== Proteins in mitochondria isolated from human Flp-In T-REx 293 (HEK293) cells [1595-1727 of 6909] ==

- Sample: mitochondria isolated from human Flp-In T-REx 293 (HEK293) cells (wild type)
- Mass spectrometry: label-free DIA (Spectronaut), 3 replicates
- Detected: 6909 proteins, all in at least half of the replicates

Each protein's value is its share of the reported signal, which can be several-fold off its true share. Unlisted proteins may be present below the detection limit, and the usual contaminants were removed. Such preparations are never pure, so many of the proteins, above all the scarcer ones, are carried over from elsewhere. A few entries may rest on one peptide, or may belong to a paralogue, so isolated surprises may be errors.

{"gene": "CTBP2", "accession": "P56545", "name": "C-terminal-binding protein 2", "abundance (%)": 0.011, "usual_location": "nucleus and synapse"}
{"gene": "TOR1AIP1", "accession": "Q5JTV8", "name": "Torsin-1A-interacting protein 1", "abundance (%)": 0.011, "usual_location": "nucleus"}
{"gene": "NDRG1", "accession": "Q92597", "name": "Protein NDRG1", "abundance (%)": 0.011, "usual_location": "cytoplasm and cytosol"}
{"gene": "EPHA7", "accession": "Q15375", "name": "Ephrin type-A receptor 7", "abundance (%)": 0.011, "usual_location": "cell membrane"}
{"gene": "COA5", "accession": "Q86WW8", "name": "Cytochrome c oxidase assembly factor 5", "abundance (%)": 0.011, "usual_location": ""}
{"gene": "NARS2", "accession": "Q96I59", "name": "Asparaginyl-tRNA synthetase", "abundance (%)": 0.011, "usual_location": "mitochondrion"}
{"gene": "GLIPR2", "accession": "Q9H4G4", "name": "Golgi-associated plant pathogenesis-related protein 1", "abundance (%)": 0.011, "usual_location": "Golgi"}
{"gene": "TMED2", "accession": "Q15363", "name": "Transmembrane emp24 domain-containing protein 2", "abundance (%)": 0.011, "usual_location": "cytoplasmic vesicle membrane and cytoplasmic vesicle"}
{"gene": "PON2", "accession": "Q15165", "name": "Serum paraoxonase/arylesterase 2", "abundance (%)": 0.011, "usual_location": "membrane"}
{"gene": "GDPD1", "accession": "Q8N9F7", "name": "Lysophospholipase D GDPD1", "abundance (%)": 0.011, "usual_location": "cytoplasm and membrane"}
{"gene": "DDX1", "accession": "Q92499", "name": "ATP-dependent RNA helicase DDX1", "abundance (%)": 0.011, "usual_location": "nucleus and cytoplasm"}
{"gene": "SLC6A8", "accession": "P48029", "name": "Sodium- and chloride-dependent creatine transporter 1", "abundance (%)": 0.011, "usual_location": "cell membrane and apical cell membrane"}
{"gene": "MBOAT7", "accession": "Q96N66", "name": "Membrane-bound acylglycerophosphatidylinositol O-acyltransferase MBOAT7", "abundance (%)": 0.011, "usual_location": "endoplasmic reticulum"}
{"gene": "GNG2", "accession": "P59768", "name": "Guanine nucleotide-binding protein G(I)/G(S)/G(O) subunit gamma-2", "abundance (%)": 0.011, "usual_location": "cell membrane"}
{"gene": "ATP6V0A1", "accession": "Q93050", "name": "V-type proton ATPase 116 kDa subunit a 1", "abundance (%)": 0.011, "usual_location": "cytoplasmic vesicle and clathrin-coated vesicle membrane"}
{"gene": "RAB4A", "accession": "P20338", "name": "Ras-related protein Rab-4A", "abundance (%)": 0.011, "usual_location": "membrane and cytoplasm"}
{"gene": "MRPL3", "accession": "P09001", "name": "Large ribosomal subunit protein uL3m", "abundance (%)": 0.011, "usual_location": "mitochondrion"}
{"gene": "WARS2", "accession": "Q9UGM6", "name": "Tryptophan--tRNA ligase, mitochondrial", "abundance (%)": 0.011, "usual_location": "mitochondrion"}
{"gene": "ASS1", "accession": "P00966", "name": "Argininosuccinate synthase", "abundance (%)": 0.011, "usual_location": "cytoplasm and cytosol"}
{"gene": "LYN", "accession": "P07948", "name": "Tyrosine-protein kinase Lyn", "abundance (%)": 0.011, "usual_location": "cell membrane and nucleus"}
{"gene": "SDHAF4", "accession": "Q5VUM1", "name": "Succinate dehydrogenase assembly factor 4, mitochondrial", "abundance (%)": 0.011, "usual_location": "mitochondrion"}
{"gene": "JAM3", "accession": "Q9BX67", "name": "Junctional adhesion molecule C", "abundance (%)": 0.011, "usual_location": "cell membrane and cell junction"}
{"gene": "STX18", "accession": "Q9P2W9", "name": "Syntaxin-18", "abundance (%)": 0.011, "usual_location": "endoplasmic reticulum and Golgi"}
{"gene": "ABCF1", "accession": "Q8NE71", "name": "ATP-binding cassette sub-family F member 1", "abundance (%)": 0.011, "usual_location": "cytoplasm and nucleus"}
{"gene": "DLG3", "accession": "Q92796", "name": "Disks large homolog 3", "abundance (%)": 0.011, "usual_location": ""}
{"gene": "ADPGK", "accession": "Q9BRR6", "name": "ADP-dependent glucokinase", "abundance (%)": 0.011, "usual_location": "secreted"}
{"gene": "UBE2T", "accession": "Q9NPD8", "name": "Ubiquitin-conjugating enzyme E2 T", "abundance (%)": 0.011, "usual_location": "nucleus"}
{"gene": "NECAP1", "accession": "Q8NC96", "name": "Adaptin ear-binding coat-associated protein 1", "abundance (%)": 0.011, "usual_location": "cytoplasmic vesicle and clathrin-coated vesicle membrane"}
{"gene": "GABARAPL2", "accession": "P60520", "name": "Gamma-aminobutyric acid receptor-associated protein-like 2", "abundance (%)": 0.011, "usual_location": "cytoplasmic vesicle and autophagosome"}
{"gene": "TSPAN6", "accession": "O43657", "name": "Tetraspanin-6", "abundance (%)": 0.011, "usual_location": "membrane"}
{"gene": "BOLA2", "accession": "Q9H3K6", "name": "BolA-like protein 2", "abundance (%)": 0.011, "usual_location": "cytoplasm and nucleus"}
{"gene": "SLC35A2", "accession": "P78381", "name": "UDP-galactose translocator", "abundance (%)": 0.011, "usual_location": "endoplasmic reticulum and Golgi"}
{"gene": "FAHD2A", "accession": "Q96GK7", "name": "Oxaloacetate tautomerase FAHD2A, mitochondrial", "abundance (%)": 0.011, "usual_location": "mitochondrion"}
{"gene": "FLAD1", "accession": "Q8NFF5", "name": "FAD synthase", "abundance (%)": 0.011, "usual_location": "mitochondrion and cytoplasm"}
{"gene": "SPART", "accession": "Q8N0X7", "name": "Spartin", "abundance (%)": 0.011, "usual_location": "cytoplasm and midbody"}
{"gene": "VMP1", "accession": "Q96GC9", "name": "Vacuole membrane protein 1", "abundance (%)": 0.011, "usual_location": "endoplasmic reticulum and cell membrane"}
{"gene": "ABI1", "accession": "Q8IZP0", "name": "Abl interactor 1", "abundance (%)": 0.011, "usual_location": "cytoplasm and nucleus"}
{"gene": "GOLGA5", "accession": "Q8TBA6", "name": "Golgin subfamily A member 5", "abundance (%)": 0.011, "usual_location": "Golgi"}
{"gene": "RUVBL2", "accession": "Q9Y230", "name": "RuvB-like 2", "abundance (%)": 0.011, "usual_location": "nucleus and nucleoplasm"}
{"gene": "GOLM2", "accession": "Q6P4E1", "name": "Protein GOLM2", "abundance (%)": 0.011, "usual_location": "membrane"}
{"gene": "CBX3", "accession": "Q13185", "name": "Chromobox protein homolog 3", "abundance (%)": 0.011, "usual_location": "nucleus"}
{"gene": "SDC2", "accession": "P34741", "name": "Syndecan-2", "abundance (%)": 0.011, "usual_location": "membrane"}
{"gene": "RTRAF", "accession": "Q9Y224", "name": "RNA transcription, translation and transport factor protein", "abundance (%)": 0.011, "usual_location": "nucleus and cytoplasm"}
{"gene": "ARF4", "accession": "P18085", "name": "ADP-ribosylation factor 4", "abundance (%)": 0.011, "usual_location": "Golgi and membrane"}
{"gene": "C8orf82", "accession": "Q6P1X6", "name": "UPF0598 protein C8orf82", "abundance (%)": 0.011, "usual_location": ""}
{"gene": "COA7", "accession": "Q96BR5", "name": "Cytochrome c oxidase assembly factor 7", "abundance (%)": 0.011, "usual_location": "mitochondrion"}
{"gene": "MCAM", "accession": "P43121", "name": "Cell surface glycoprotein MUC18", "abundance (%)": 0.011, "usual_location": "membrane"}
{"gene": "MGME1", "accession": "Q9BQP7", "name": "Mitochondrial genome maintenance exonuclease 1", "abundance (%)": 0.011, "usual_location": "mitochondrion"}
{"gene": "ATP6V1E1", "accession": "P36543", "name": "V-type proton ATPase subunit E 1", "abundance (%)": 0.011, "usual_location": "apical cell membrane and cytoplasmic vesicle"}
{"gene": "CNN2", "accession": "Q99439", "name": "Calponin-2", "abundance (%)": 0.011, "usual_location": ""}
{"gene": "UBA1", "accession": "P22314", "name": "Ubiquitin-like modifier-activating enzyme 1", "abundance (%)": 0.011, "usual_location": "cytoplasm and mitochondrion"}
{"gene": "DSP", "accession": "P15924", "name": "Desmoplakin", "abundance (%)": 0.011, "usual_location": "cell junction and desmosome"}
{"gene": "AGFG1", "accession": "P52594", "name": "Arf-GAP domain and FG repeat-containing protein 1", "abundance (%)": 0.011, "usual_location": "nucleus and cytoplasmic vesicle"}
{"gene": "KIF5B", "accession": "P33176", "name": "Kinesin-1 heavy chain", "abundance (%)": 0.011, "usual_location": "cytoplasm and cytoskeleton"}
{"gene": "CSNK1G3", "accession": "Q9Y6M4", "name": "Casein kinase I isoform gamma-3", "abundance (%)": 0.011, "usual_location": "cytoplasm"}
{"gene": "ABCE1", "accession": "P61221", "name": "ATP-binding cassette sub-family E member 1", "abundance (%)": 0.011, "usual_location": "cytoplasm and mitochondrion"}
{"gene": "NUP98", "accession": "P52948", "name": "Nuclear pore complex protein Nup98-Nup96", "abundance (%)": 0.011, "usual_location": "nucleus and nuclear pore complex"}
{"gene": "TRAPPC3", "accession": "O43617", "name": "Trafficking protein particle complex subunit 3", "abundance (%)": 0.011, "usual_location": "Golgi and endoplasmic reticulum"}
{"gene": "KDSR", "accession": "Q06136", "name": "3-ketodihydrosphingosine reductase", "abundance (%)": 0.011, "usual_location": "endoplasmic reticulum"}
{"gene": "LARS1", "accession": "Q9P2J5", "name": "Leucine--tRNA ligase, cytoplasmic", "abundance (%)": 0.011, "usual_location": "cytoplasm"}
{"gene": "RACGAP1", "accession": "Q9H0H5", "name": "Rac GTPase-activating protein 1", "abundance (%)": 0.011, "usual_location": "nucleus and cytoplasm"}
{"gene": "EFNA5", "accession": "P52803", "name": "Ephrin-A5", "abundance (%)": 0.011, "usual_location": "cell membrane and membrane"}
{"gene": "TRMT112", "accession": "Q9UI30", "name": "Multifunctional methyltransferase subunit TRM112-like protein", "abundance (%)": 0.011, "usual_location": "nucleus and nucleoplasm"}
{"gene": "HSDL1", "accession": "Q3SXM5", "name": "Inactive hydroxysteroid dehydrogenase-like protein 1", "abundance (%)": 0.011, "usual_location": "mitochondrion"}
{"gene": "CNPY4", "accession": "Q8N129", "name": "Protein canopy homolog 4", "abundance (%)": 0.011, "usual_location": "secreted"}
{"gene": "THRAP3", "accession": "Q9Y2W1", "name": "Thyroid hormone receptor-associated protein 3", "abundance (%)": 0.011, "usual_location": "nucleus and nucleoplasm"}
{"gene": "FMR1", "accession": "Q06787", "name": "Fragile X messenger ribonucleoprotein 1", "abundance (%)": 0.011, "usual_location": "cytoplasm and cytoplasmic ribonucleoprotein granule"}
{"gene": "MARCHF5", "accession": "Q9NX47", "name": "E3 ubiquitin-protein ligase MARCHF5", "abundance (%)": 0.011, "usual_location": "mitochondrion and endoplasmic reticulum"}
{"gene": "ABCC4", "accession": "O15439", "name": "ATP-binding cassette sub-family C member 4", "abundance (%)": 0.011, "usual_location": "basolateral cell membrane and apical cell membrane"}
{"gene": "CLU", "accession": "P10909", "name": "Clusterin", "abundance (%)": 0.011, "usual_location": "secreted and cytoplasm"}
{"gene": "SLC4A7", "accession": "Q9Y6M7", "name": "Sodium bicarbonate cotransporter 3", "abundance (%)": 0.011, "usual_location": "basolateral cell membrane and apical cell membrane"}
{"gene": "GNPAT", "accession": "O15228", "name": "Dihydroxyacetone phosphate acyltransferase", "abundance (%)": 0.011, "usual_location": "peroxisome"}
{"gene": "PKMYT1", "accession": "Q99640", "name": "Membrane-associated tyrosine- and threonine-specific cdc2-inhibitory kinase", "abundance (%)": 0.011, "usual_location": "endoplasmic reticulum and Golgi"}
{"gene": "PHLDB2", "accession": "Q86SQ0", "name": "Pleckstrin homology-like domain family B member 2", "abundance (%)": 0.011, "usual_location": "cytoplasm and cell cortex"}
{"gene": "UBQLN1", "accession": "Q9UMX0", "name": "Ubiquilin-1", "abundance (%)": 0.011, "usual_location": "cytoplasm and nucleus"}
{"gene": "ELAC2", "accession": "Q9BQ52", "name": "Zinc phosphodiesterase ELAC protein 2", "abundance (%)": 0.011, "usual_location": "mitochondrion and nucleus"}
{"gene": "ECHDC1", "accession": "Q9NTX5", "name": "Ethylmalonyl-CoA decarboxylase", "abundance (%)": 0.011, "usual_location": "cytoplasm and cytosol"}
{"gene": "DNAJA1", "accession": "P31689", "name": "DnaJ homolog subfamily A member 1", "abundance (%)": 0.011, "usual_location": "membrane and cytoplasm"}
{"gene": "ACSL1", "accession": "P33121", "name": "Long-chain-fatty-acid--CoA ligase 1", "abundance (%)": 0.011, "usual_location": "mitochondrion and peroxisome"}
{"gene": "TBL2", "accession": "Q9Y4P3", "name": "Transducin beta-like protein 2", "abundance (%)": 0.011, "usual_location": ""}
{"gene": "LARS2", "accession": "Q15031", "name": "Leucine--tRNA ligase, mitochondrial", "abundance (%)": 0.011, "usual_location": "mitochondrion"}
{"gene": "SEC23A", "accession": "Q15436", "name": "Protein transport protein Sec23A", "abundance (%)": 0.011, "usual_location": "cytoplasmic vesicle and copii-coated vesicle membrane"}
{"gene": "GRB2", "accession": "P62993", "name": "Growth factor receptor-bound protein 2", "abundance (%)": 0.011, "usual_location": "nucleus and cytoplasm"}
{"gene": "YARS1", "accession": "P54577", "name": "Tyrosine--tRNA ligase, cytoplasmic", "abundance (%)": 0.011, "usual_location": "cytoplasm and nucleus"}
{"gene": "ARHGDIA", "accession": "P52565", "name": "Rho GDP-dissociation inhibitor 1", "abundance (%)": 0.011, "usual_location": "cytoplasm"}
{"gene": "SEC24C", "accession": "P53992", "name": "Protein transport protein Sec24C", "abundance (%)": 0.011, "usual_location": "cytoplasmic vesicle and copii-coated vesicle membrane"}
{"gene": "CDC37", "accession": "Q16543", "name": "Hsp90 co-chaperone Cdc37", "abundance (%)": 0.011, "usual_location": "cytoplasm"}
{"gene": "UBIAD1", "accession": "Q9Y5Z9", "name": "UbiA prenyltransferase domain-containing protein 1", "abundance (%)": 0.011, "usual_location": "endoplasmic reticulum and Golgi"}
{"gene": "SRSF6", "accession": "Q13247", "name": "Serine/arginine-rich splicing factor 6", "abundance (%)": 0.011, "usual_location": "nucleus"}
{"gene": "SLC39A11", "accession": "Q8N1S5", "name": "Zinc transporter ZIP11", "abundance (%)": 0.011, "usual_location": "cell membrane and nucleus"}
{"gene": "DPCD", "accession": "Q9BVM2", "name": "Protein DPCD", "abundance (%)": 0.011, "usual_location": ""}
{"gene": "VPS26A", "accession": "O75436", "name": "Vacuolar protein sorting-associated protein 26A", "abundance (%)": 0.011, "usual_location": "cytoplasm and endosome membrane"}
{"gene": "VKORC1L1", "accession": "Q8N0U8", "name": "Vitamin K epoxide reductase complex subunit 1-like protein 1", "abundance (%)": 0.011, "usual_location": "endoplasmic reticulum"}
{"gene": "DHX15", "accession": "O43143", "name": "ATP-dependent RNA helicase DHX15", "abundance (%)": 0.011, "usual_location": "nucleus and nucleolus"}
{"gene": "COBL", "accession": "O75128", "name": "Protein cordon-bleu", "abundance (%)": 0.011, "usual_location": "cell membrane and cytoplasm"}
{"gene": "POLRMT", "accession": "O00411", "name": "DNA-directed RNA polymerase, mitochondrial", "abundance (%)": 0.011, "usual_location": "mitochondrion"}
{"gene": "MAPRE3", "accession": "Q9UPY8", "name": "Microtubule-associated protein RP/EB family member 3", "abundance (%)": 0.011, "usual_location": "cytoplasm and cytoskeleton"}
{"gene": "CAMLG", "accession": "P49069", "name": "Guided entry of tail-anchored proteins factor CAMLG", "abundance (%)": 0.011, "usual_location": "endoplasmic reticulum"}
{"gene": "QARS1", "accession": "P47897", "name": "Glutamine--tRNA ligase", "abundance (%)": 0.011, "usual_location": "cytoplasm and cytosol"}
{"gene": "XRCC5", "accession": "P13010", "name": "X-ray repair cross-complementing protein 5", "abundance (%)": 0.011, "usual_location": "nucleus and nucleolus"}
{"gene": "EIF2S2", "accession": "P20042", "name": "Eukaryotic translation initiation factor 2 subunit 2", "abundance (%)": 0.011, "usual_location": "cytoplasm and cytosol"}
{"gene": "DAZAP1", "accession": "Q96EP5", "name": "DAZ-associated protein 1", "abundance (%)": 0.011, "usual_location": "cytoplasm and nucleus"}
{"gene": "IPO5", "accession": "O00410", "name": "Importin-5", "abundance (%)": 0.01, "usual_location": "cytoplasm and nucleus"}
{"gene": "EIF1B", "accession": "O60739", "name": "Eukaryotic translation initiation factor 1b", "abundance (%)": 0.01, "usual_location": ""}
{"gene": "TYMS", "accession": "P04818", "name": "Thymidylate synthase", "abundance (%)": 0.01, "usual_location": "nucleus and cytoplasm"}
{"gene": "NUP54", "accession": "Q7Z3B4", "name": "Nucleoporin p54", "abundance (%)": 0.01, "usual_location": "nucleus and nuclear pore complex"}
{"gene": "STIM1", "accession": "Q13586", "name": "Stromal interaction molecule 1", "abundance (%)": 0.01, "usual_location": "cell membrane and endoplasmic reticulum"}
{"gene": "PRORP", "accession": "O15091", "name": "Mitochondrial ribonuclease P catalytic subunit", "abundance (%)": 0.01, "usual_location": "mitochondrion"}
{"gene": "PALM", "accession": "O75781", "name": "Paralemmin-1", "abundance (%)": 0.01, "usual_location": "cell membrane and cell projection"}
{"gene": "TOP1", "accession": "P11387", "name": "DNA topoisomerase 1", "abundance (%)": 0.01, "usual_location": "nucleus and nucleolus"}
{"gene": "LYRM2", "accession": "Q9NU23", "name": "LYR motif-containing protein 2", "abundance (%)": 0.01, "usual_location": "mitochondrion"}
{"gene": "TMLHE", "accession": "Q9NVH6", "name": "Trimethyllysine dioxygenase, mitochondrial", "abundance (%)": 0.01, "usual_location": "mitochondrion"}
{"gene": "ZFPL1", "accession": "O95159", "name": "Zinc finger protein-like 1", "abundance (%)": 0.01, "usual_location": "Golgi"}
{"gene": "CHMP2B", "accession": "Q9UQN3", "name": "Charged multivesicular body protein 2b", "abundance (%)": 0.01, "usual_location": "cytoplasm and cytosol"}
{"gene": "NRCAM", "accession": "Q92823", "name": "Neuronal cell adhesion molecule", "abundance (%)": 0.01, "usual_location": "cell membrane and cell projection"}
{"gene": "CXADR", "accession": "P78310", "name": "Coxsackievirus and adenovirus receptor", "abundance (%)": 0.01, "usual_location": "cell membrane and basolateral cell membrane"}
{"gene": "RTCB", "accession": "Q9Y3I0", "name": "RNA-splicing ligase RtcB homolog", "abundance (%)": 0.01, "usual_location": "nucleus and cytoplasm"}
{"gene": "SDR39U1", "accession": "Q9NRG7", "name": "Epimerase family protein SDR39U1", "abundance (%)": 0.01, "usual_location": ""}
{"gene": "RPUSD3", "accession": "Q6P087", "name": "Mitochondrial mRNA pseudouridine synthase RPUSD3", "abundance (%)": 0.01, "usual_location": "mitochondrion"}
{"gene": "SARM1", "accession": "Q6SZW1", "name": "NAD(+) hydrolase SARM1", "abundance (%)": 0.01, "usual_location": "cytoplasm and cell projection"}
{"gene": "CDS1", "accession": "Q92903", "name": "Phosphatidate cytidylyltransferase 1", "abundance (%)": 0.01, "usual_location": "endoplasmic reticulum"}
{"gene": "BID", "accession": "P55957", "name": "BH3-interacting domain death agonist", "abundance (%)": 0.01, "usual_location": "cytoplasm and mitochondrion"}
{"gene": "MRPL27", "accession": "Q9P0M9", "name": "Large ribosomal subunit protein bL27m", "abundance (%)": 0.01, "usual_location": "mitochondrion"}
{"gene": "P3H3", "accession": "Q8IVL6", "name": "Prolyl 3-hydroxylase 3", "abundance (%)": 0.01, "usual_location": "endoplasmic reticulum"}
{"gene": "FABP5", "accession": "Q01469", "name": "Fatty acid-binding protein 5", "abundance (%)": 0.01, "usual_location": "cytoplasm and nucleus"}
{"gene": "SDCBP", "accession": "O00560", "name": "Syntenin-1", "abundance (%)": 0.01, "usual_location": "cell junction and focal adhesion"}
{"gene": "UTRN", "accession": "P46939", "name": "Utrophin", "abundance (%)": 0.01, "usual_location": "postsynaptic cell membrane and cytoplasm"}
{"gene": "SDHAF2", "accession": "Q9NX18", "name": "Succinate dehydrogenase assembly factor 2, mitochondrial", "abundance (%)": 0.01, "usual_location": "mitochondrion"}
{"gene": "POFUT1", "accession": "Q9H488", "name": "GDP-fucose protein O-fucosyltransferase 1", "abundance (%)": 0.01, "usual_location": "endoplasmic reticulum"}
{"gene": "CNNM3", "accession": "Q8NE01", "name": "Metal transporter CNNM3", "abundance (%)": 0.01, "usual_location": "cell membrane"}
{"gene": "VPS35", "accession": "Q96QK1", "name": "Vacuolar protein sorting-associated protein 35", "abundance (%)": 0.01, "usual_location": "cytoplasm and membrane"}
{"gene": "PEF1", "accession": "Q9UBV8", "name": "Peflin", "abundance (%)": 0.01, "usual_location": "cytoplasm and endoplasmic reticulum"}
{"gene": "IGSF8", "accession": "Q969P0", "name": "Immunoglobulin superfamily member 8", "abundance (%)": 0.01, "usual_location": "cell membrane"}